== PP_4315 Enzyme, Pseudomonas putida ==

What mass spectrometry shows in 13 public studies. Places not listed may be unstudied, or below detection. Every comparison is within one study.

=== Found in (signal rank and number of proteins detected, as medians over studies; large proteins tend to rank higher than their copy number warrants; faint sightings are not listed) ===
- cultured cells: #870 of 2000 (13 studies, middle half 700 to 930)

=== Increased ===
- Pseudomonas putida KT2440 isoprenol-producing CRISPRi strains | CRISPRi of PP_0813, PP_0814, PP_1769 vs control strain | 2-fold (n=3)
- Pseudomonas putida KT2440 isoprenol-producing CRISPRi strains | CRISPRi of PP_0813, PP_0815, PP_1317 vs control strain | 1.8-fold (n=3)
- Pseudomonas putida KT2440 CRISPRi strains engineered for isoprenol production | CRISPRi PP_0368+PP_0751+PP_0812+PP_0815 vs control strain | 1.5-fold (n=3)
- Pseudomonas putida KT2440 CRISPRi strains engineered for isoprenol production | CRISPRi PP_0368+PP_0812+PP_0813+PP_0815 vs control strain | 1.5-fold (n=3)
- Pseudomonas putida KT2440 CRISPRi strains engineered for isoprenol production | CRISPRi PP_0368+PP_0812+PP_0815+PP_2136 vs control strain | 1.7-fold (n=3)
- Pseudomonas putida KT2440 CRISPRi strains engineered for isoprenol production | CRISPRi PP_0751+PP_1317 vs control strain | 1.6-fold (n=3); this study has 3 more such comparisons

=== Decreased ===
- Pseudomonas putida KT2440 wild-type strain cultures | acetate vs glucose as carbon source | 2.4-fold (n=3)
- Pseudomonas putida KT2440 engineered strain 2595 | 48 h vs 8 h in deepwell plates | 2.2-fold (n=3)
- Pseudomonas putida KT2440 cells | 50 uM PQQ vs DMSO, start-phase culture | 1.5-fold (n=4)